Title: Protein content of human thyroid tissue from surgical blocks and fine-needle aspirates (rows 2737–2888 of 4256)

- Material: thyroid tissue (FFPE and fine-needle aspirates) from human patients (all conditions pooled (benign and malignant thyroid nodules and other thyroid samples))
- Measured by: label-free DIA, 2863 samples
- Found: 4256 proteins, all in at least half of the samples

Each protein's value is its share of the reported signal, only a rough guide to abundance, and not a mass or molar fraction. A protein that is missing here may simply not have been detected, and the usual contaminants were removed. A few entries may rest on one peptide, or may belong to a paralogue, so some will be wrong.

- MPP1 (55 kDa erythrocyte membrane protein) [Q00013] [21 ppm, seen in 2530 of 2863]
- WASHC5 (WASH complex subunit 5) [Q12768] [21 ppm, seen in 2547 of 2863]
- FAM98A (Protein FAM98A) [Q8NCA5] [21 ppm, seen in 2733 of 2863]
- NEU1 (Sialidase-1) [Q99519] [21 ppm, seen in 2480 of 2863]
- CLNS1A (Methylosome subunit pICln) [P54105] [21 ppm, seen in 2304 of 2863]
- BROX (BRO1 domain-containing protein BROX) [Q5VW32] [21 ppm, seen in 2288 of 2863]
- PTPRF (Receptor-type tyrosine-protein phosphatase F) [P10586] [21 ppm, seen in 2428 of 2863]
- STING1 (Stimulator of interferon genes protein) [Q86WV6] [21 ppm, seen in 2141 of 2863]
- FN3KRP (Ketosamine-3-kinase) [Q9HA64] [21 ppm, seen in 2708 of 2863]
- NUDT14 (Uridine diphosphate glucose pyrophosphatase NUDT14) [O95848] [21 ppm, seen in 2107 of 2863]
- PYM1 (Partner of Y14 and mago) [Q9BRP8] [21 ppm, seen in 1948 of 2863]
- TM9SF1 (Transmembrane 9 superfamily member 1) [O15321] [21 ppm, seen in 2346 of 2863]
- HDAC6 (Protein deacetylase HDAC6) [Q9UBN7] [21 ppm, seen in 2486 of 2863]
- MCFD2 (Multiple coagulation factor deficiency protein 2) [Q8NI22] [21 ppm, seen in 2284 of 2863]
- RABGGTA (Geranylgeranyl transferase type-2 subunit alpha) [Q92696] [21 ppm, seen in 2502 of 2863]
- TBC1D9B (TBC1 domain family member 9B) [Q66K14] [21 ppm, seen in 2572 of 2863]
- FN3K (Fructosamine-3-kinase) [Q9H479] [21 ppm, seen in 2682 of 2863]
- BCS1L (Mitochondrial chaperone BCS1) [Q9Y276] [21 ppm, seen in 2299 of 2863]
- SQSTM1 (Sequestosome-1) [Q13501] [21 ppm, seen in 2332 of 2863]
- PTGES2 (Prostaglandin E synthase 2) [Q9H7Z7] [21 ppm, seen in 2430 of 2863]
- TRIM2 (Tripartite motif-containing protein 2) [Q9C040] [21 ppm, seen in 2384 of 2863]
- SIN3A (Paired amphipathic helix protein Sin3a) [Q96ST3] [21 ppm, seen in 2716 of 2863]
- LEMD3 (Inner nuclear membrane protein Man1) [Q9Y2U8] [21 ppm, seen in 2559 of 2863]
- HIP1 (Huntingtin-interacting protein 1) [O00291] [21 ppm, seen in 2558 of 2863]
- PRKG1 (cGMP-dependent protein kinase 1) [Q13976] [21 ppm, seen in 2426 of 2863]
- PCNP (PEST proteolytic signal-containing nuclear protein) [Q8WW12] [21 ppm, seen in 2133 of 2863]
- ERI3 (ERI1 exoribonuclease 3) [O43414] [21 ppm, seen in 1981 of 2863]
- GRSF1 (G-rich sequence factor 1) [Q12849] [20 ppm, seen in 2493 of 2863]
- CHTOP (Chromatin target of PRMT1 protein) [Q9Y3Y2] [20 ppm, seen in 2412 of 2863]
- MIA2 (Melanoma inhibitory activity protein 2) [Q96PC5] [20 ppm, seen in 2518 of 2863]
- SGTA (Small glutamine-rich tetratricopeptide repeat-containing protein alpha) [O43765] [20 ppm, seen in 2315 of 2863]
- ADGRG1 (Adhesion G-protein coupled receptor G1) [Q9Y653] [20 ppm, seen in 2051 of 2863]
- POLR2L (DNA-directed RNA polymerases I, II, and III subunit RPABC5) [P62875] [20 ppm, seen in 2679 of 2863]
- CADM1 (Cell adhesion molecule 1) [Q9BY67] [20 ppm, seen in 2067 of 2863]
- PDXP (Chronophin) [Q96GD0] [20 ppm, seen in 1781 of 2863]
- DRG2 (Developmentally-regulated GTP-binding protein 2) [P55039] [20 ppm, seen in 2553 of 2863]
- SEPTIN6 (Septin-6) [Q14141] [20 ppm, seen in 2399 of 2863]
- SEC11C (Signal peptidase complex catalytic subunit SEC11C) [Q9BY50] [20 ppm, seen in 1726 of 2863]
- PIR (Pirin) [O00625] [20 ppm, seen in 2297 of 2863]
- OGA (Protein O-GlcNAcase) [O60502] [20 ppm, seen in 2398 of 2863]
- CDK11B (Cyclin-dependent kinase 11B) [P21127] [20 ppm, seen in 2664 of 2863]
- REXO2 (Oligoribonuclease, mitochondrial) [Q9Y3B8] [20 ppm, seen in 2460 of 2863]
- SLC30A7 (Zinc transporter 7) [Q8NEW0] [20 ppm, seen in 2129 of 2863]
- AZU1 (Azurocidin) [P20160] [20 ppm, seen in 1826 of 2863]
- ACE (Angiotensin-converting enzyme) [P12821] [20 ppm, seen in 2445 of 2863]
- ELMOD2 (ELMO domain-containing protein 2) [Q8IZ81] [20 ppm, seen in 2584 of 2863]
- ALDH3B1 (Aldehyde dehydrogenase family 3 member B1) [P43353] [20 ppm, seen in 2293 of 2863]
- BCL2L13 (Bcl-2-like protein 13) [Q9BXK5] [20 ppm, seen in 2526 of 2863]
- POFUT1 (GDP-fucose protein O-fucosyltransferase 1) [Q9H488] [20 ppm, seen in 2635 of 2863]
- YARS2 (Tyrosine--tRNA ligase, mitochondrial) [Q9Y2Z4] [20 ppm, seen in 2341 of 2863]
- HINT3 (Adenosine 5'-monophosphoramidase HINT3) [Q9NQE9] [20 ppm, seen in 2111 of 2863]
- TSFM (Elongation factor Ts, mitochondrial) [P43897] [20 ppm, seen in 2136 of 2863]
- IGHV5-10-1 (Immunoglobulin heavy variable 5-10-1) [A0A0J9YXX1] [20 ppm, seen in 1982 of 2863]
- FOXE1 (Forkhead box protein E1) [O00358] [20 ppm, seen in 2046 of 2863]
- ZNRD2 (Protein ZNRD2) [O60232] [20 ppm, seen in 1823 of 2863]
- RIC8A (Chaperone Ric-8A) [Q9NPQ8] [20 ppm, seen in 2418 of 2863]
- GTF3C5 (General transcription factor 3C polypeptide 5) [Q9Y5Q8] [20 ppm, seen in 2697 of 2863]
- FCHO2 (F-BAR domain only protein 2) [Q0JRZ9] [20 ppm, seen in 2102 of 2863]
- OGFR (Opioid growth factor receptor) [Q9NZT2] [20 ppm, seen in 2551 of 2863]
- RASAL1 (RasGAP-activating-like protein 1) [O95294] [20 ppm, seen in 2311 of 2863]
- TRIP11 (Thyroid receptor-interacting protein 11) [Q15643] [20 ppm, seen in 2564 of 2863]
- PRPF38B (Pre-mRNA-splicing factor 38B) [Q5VTL8] [20 ppm, seen in 2552 of 2863]
- PHYHD1 (Phytanoyl-CoA dioxygenase domain-containing protein 1) [Q5SRE7] [20 ppm, seen in 2004 of 2863]
- POLDIP3 (Polymerase delta-interacting protein 3) [Q9BY77] [20 ppm, seen in 2258 of 2863]
- DAP3 (Small ribosomal subunit protein mS29) [P51398] [20 ppm, seen in 2554 of 2863]
- LACTB (Serine beta-lactamase-like protein LACTB, mitochondrial) [P83111] [20 ppm, seen in 2074 of 2863]
- HK2 (Hexokinase-2) [P52789] [20 ppm, seen in 2261 of 2863]
- DFFA (DNA fragmentation factor subunit alpha) [O00273] [20 ppm, seen in 2339 of 2863]
- MAP7 (Ensconsin) [Q14244] [20 ppm, seen in 1712 of 2863]
- MRPL54 (Large ribosomal subunit protein mL54) [Q6P161] [20 ppm, seen in 1874 of 2863]
- CUL4B (Cullin-4B) [Q13620] [20 ppm, seen in 2595 of 2863]
- TIPRL (TIP41-like protein) [O75663] [20 ppm, seen in 2440 of 2863]
- PRPF3 (U4/U6 small nuclear ribonucleoprotein Prp3) [O43395] [20 ppm, seen in 2296 of 2863]
- PRTN3 (Myeloblastin) [P24158] [20 ppm, seen in 2084 of 2863]
- GGA2 (ADP-ribosylation factor-binding protein GGA2) [Q9UJY4] [20 ppm, seen in 2613 of 2863]
- EPDR1 (Mammalian ependymin-related protein 1) [Q9UM22] [20 ppm, seen in 2328 of 2863]
- TM9SF2 (Transmembrane 9 superfamily member 2) [Q99805] [20 ppm, seen in 2626 of 2863]
- NFIC (Nuclear factor 1 C-type) [P08651] [20 ppm, seen in 2347 of 2863]
- MIA3 (Transport and Golgi organization protein 1 homolog) [Q5JRA6] [20 ppm, seen in 2708 of 2863]
- TARS2 (Threonine--tRNA ligase, mitochondrial) [Q9BW92] [20 ppm, seen in 2370 of 2863]
- CKAP5 (Cytoskeleton-associated protein 5) [Q14008] [20 ppm, seen in 2721 of 2863]
- RPRD1A (Regulation of nuclear pre-mRNA domain-containing protein 1A) [Q96P16] [20 ppm, seen in 2238 of 2863]
- MMP16 (Matrix metalloproteinase-16) [P51512] [20 ppm, seen in 1743 of 2863]
- SPG21 (Maspardin) [Q9NZD8] [19 ppm, seen in 2454 of 2863]
- GOSR1 (Golgi SNAP receptor complex member 1) [O95249] [19 ppm, seen in 2422 of 2863]
- HIGD1A (HIG1 domain family member 1A, mitochondrial) [Q9Y241] [19 ppm, seen in 1939 of 2863]
- CRAT (Carnitine O-acetyltransferase) [P43155] [19 ppm, seen in 2585 of 2863]
- YY1 (Transcriptional repressor protein YY1) [P25490] [19 ppm, seen in 2429 of 2863]
- BCKDK (Branched-chain alpha-ketoacid dehydrogenase kinase) [O14874] [19 ppm, seen in 2275 of 2863]
- MYCBP (c-Myc-binding protein) [Q99417] [19 ppm, seen in 2252 of 2863]
- MON2 (Protein MON2 homolog) [Q7Z3U7] [19 ppm, seen in 2645 of 2863]
- TPD52L1 (Tumor protein D53) [Q16890] [19 ppm, seen in 1996 of 2863]
- APOL1 (Apolipoprotein L1) [O14791] [19 ppm, seen in 1994 of 2863]
- NRP1 (Neuropilin-1) [O14786] [19 ppm, seen in 2540 of 2863]
- TXLNA (Alpha-taxilin) [P40222] [19 ppm, seen in 2360 of 2863]
- DCAF7 (DDB1- and CUL4-associated factor 7) [P61962] [19 ppm, seen in 2549 of 2863]
- STRN3 (Striatin-3) [Q13033] [19 ppm, seen in 2476 of 2863]
- SPCS1 (Signal peptidase complex subunit 1) [Q9Y6A9] [19 ppm, seen in 2166 of 2863]
- HSD17B11 (Estradiol 17-beta-dehydrogenase 11) [Q8NBQ5] [19 ppm, seen in 2196 of 2863]
- CA4 (Carbonic anhydrase 4) [P22748] [19 ppm, seen in 1992 of 2863]
- CBX5 (Chromobox protein homolog 5) [P45973] [19 ppm, seen in 2182 of 2863]
- EXOSC2 (Exosome complex component RRP4) [Q13868] [19 ppm, seen in 2519 of 2863]
- SPP2 (Secreted phosphoprotein 24) [Q13103] [19 ppm, seen in 1836 of 2863]
- TRMT10C (tRNA methyltransferase 10 homolog C) [Q7L0Y3] [19 ppm, seen in 2683 of 2863]
- GRPEL1 (GrpE protein homolog 1, mitochondrial) [Q9HAV7] [19 ppm, seen in 2414 of 2863]
- PGLYRP2 (N-acetylmuramoyl-L-alanine amidase) [Q96PD5] [19 ppm, seen in 2577 of 2863]
- UQCC2 (Ubiquinol-cytochrome c reductase complex assembly factor 2) [Q9BRT2] [19 ppm, seen in 2074 of 2863]
- OGT (UDP-N-acetylglucosamine--peptide N-acetylglucosaminyltransferase 110 kDa subunit) [O15294] [19 ppm, seen in 2691 of 2863]
- CLIP1 (CAP-Gly domain-containing linker protein 1) [P30622] [19 ppm, seen in 2600 of 2863]
- MCRIP1 (Mapk-regulated corepressor-interacting protein 1) [C9JLW8] [19 ppm, seen in 2530 of 2863]
- CNPY4 (Protein canopy homolog 4) [Q8N129] [19 ppm, seen in 2395 of 2863]
- EIF2AK2 (Interferon-induced, double-stranded RNA-activated protein kinase) [P19525] [19 ppm, seen in 2765 of 2863]
- PRKRA (Interferon-inducible double-stranded RNA-dependent protein kinase activator A) [O75569] [19 ppm, seen in 2713 of 2863]
- DDX18 (ATP-dependent RNA helicase DDX18) [Q9NVP1] [19 ppm, seen in 2579 of 2863]
- ITGAM (Integrin alpha-M) [P11215] [19 ppm, seen in 2015 of 2863]
- MMRN2 (Multimerin-2) [Q9H8L6] [19 ppm, seen in 2621 of 2863]
- MCM7 (DNA replication licensing factor MCM7) [P33993] [19 ppm, seen in 2332 of 2863]
- FKBP11 (Peptidyl-prolyl cis-trans isomerase FKBP11) [Q9NYL4] [19 ppm, seen in 2375 of 2863]
- EIF4G3 (Eukaryotic translation initiation factor 4 gamma 3) [O43432] [19 ppm, seen in 2595 of 2863]
- RBKS (Ribokinase) [Q9H477] [19 ppm, seen in 2694 of 2863]
- GRIPAP1 (GRIP1-associated protein 1) [Q4V328] [19 ppm, seen in 2555 of 2863]
- UBE2Z (Ubiquitin-conjugating enzyme E2 Z) [Q9H832] [19 ppm, seen in 2351 of 2863]
- PRSS8 (Prostasin) [Q16651] [19 ppm, seen in 2169 of 2863]
- PYGM (Glycogen phosphorylase, muscle form) [P11217] [19 ppm, seen in 1609 of 2863]
- NFU1 (NFU1 iron-sulfur cluster scaffold homolog, mitochondrial) [Q9UMS0] [19 ppm, seen in 2001 of 2863]
- IBA57 (Iron-sulfur cluster assembly factor IBA57, mitochondrial) [Q5T440] [19 ppm, seen in 2462 of 2863]
- PRXL2A (Peroxiredoxin-like 2A) [Q9BRX8] [19 ppm, seen in 2711 of 2863]
- ZFR (Zinc finger RNA-binding protein) [Q96KR1] [19 ppm, seen in 1999 of 2863]
- METAP1 (Methionine aminopeptidase 1) [P53582] [19 ppm, seen in 2104 of 2863]
- ELP1 (Elongator complex protein 1) [O95163] [19 ppm, seen in 2550 of 2863]
- ERC1 (ELKS/Rab6-interacting/CAST family member 1) [Q8IUD2] [19 ppm, seen in 2586 of 2863]
- ECI2 (Enoyl-CoA delta isomerase 2) [O75521] [19 ppm, seen in 2487 of 2863]
- OSBPL9 (Oxysterol-binding protein-related protein 9) [Q96SU4] [19 ppm, seen in 2491 of 2863]
- BAZ1B (Tyrosine-protein kinase BAZ1B) [Q9UIG0] [19 ppm, seen in 2247 of 2863]
- WASH3P (Putative WAS protein family homolog 3) [C4AMC7] [19 ppm, seen in 2215 of 2863]
- RBM15 (RNA-binding protein 15) [Q96T37] [19 ppm, seen in 2446 of 2863]
- TANGO2 (Transport and Golgi organization protein 2 homolog) [Q6ICL3] [19 ppm, seen in 2476 of 2863]
- IGHV3-38 (Probable non-functional immunoglobulin heavy variable 3-38) [A0A0C4DH36] [19 ppm, seen in 1684 of 2863]
- NUP37 (Nucleoporin Nup37) [Q8NFH4] [19 ppm, seen in 2107 of 2863]
- HECTD3 (E3 ubiquitin-protein ligase HECTD3) [Q5T447] [19 ppm, seen in 2655 of 2863]
- DYNC1LI1 (Cytoplasmic dynein 1 light intermediate chain 1) [Q9Y6G9] [19 ppm, seen in 2558 of 2863]
- NELFE (Negative elongation factor E) [P18615] [19 ppm, seen in 2126 of 2863]
- MMP2 (72 kDa type IV collagenase) [P08253] [19 ppm, seen in 2059 of 2863]
- ITPR1 (Inositol 1,4,5-trisphosphate-gated calcium channel ITPR1) [Q14643] [19 ppm, seen in 2601 of 2863]
- CTSA (Lysosomal protective protein) [P10619] [19 ppm, seen in 2709 of 2863]
- PSMD10 (26S proteasome non-ATPase regulatory subunit 10) [O75832] [19 ppm, seen in 2282 of 2863]
- MGST3 (Glutathione S-transferase 3, mitochondrial) [O14880] [19 ppm, seen in 1880 of 2863]
- COG6 (Conserved oligomeric Golgi complex subunit 6) [Q9Y2V7] [19 ppm, seen in 2409 of 2863]
- CMTR1 (Cap-specific mRNA (nucleoside-2'-O-)-methyltransferase 1) [Q8N1G2] [19 ppm, seen in 2381 of 2863]
- HNRNPLL (Heterogeneous nuclear ribonucleoprotein L-like) [Q8WVV9] [19 ppm, seen in 2688 of 2863]
- LAS1L (Ribosomal biogenesis protein LAS1L) [Q9Y4W2] [19 ppm, seen in 2381 of 2863]
- NMNAT1 (Nicotinamide/nicotinic acid mononucleotide adenylyltransferase 1) [Q9HAN9] [19 ppm, seen in 2299 of 2863]